# 7,8-dihydroneopterin aldolase (SAOUHSC_00490) in Staphylococcus aureus [Q2G0Q6]

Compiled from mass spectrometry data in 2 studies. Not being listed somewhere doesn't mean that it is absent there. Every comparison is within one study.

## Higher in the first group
• Staphylococcus aureus USA300 JE2 strains grown in Mueller-Hinton broth | monensin-resistant mutant 3 vs susceptible parent strain | 1.9-fold (n=2)
• Staphylococcus aureus USA300 JE2 strains grown in Mueller-Hinton broth | monensin-resistant mutant 4 vs susceptible parent strain | 2.4-fold (n=2)

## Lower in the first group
• ciprofloxacin-resistant Staphylococcus aureus (strain NCTC 8325 background) | A549 cell infection environment vs TSB medium | 2.1-fold (n=3)
• ciprofloxacin-sensitive Staphylococcus aureus (strain NCTC 8325 background) | A549 cell infection environment vs TSB medium | 1.6-fold (n=3)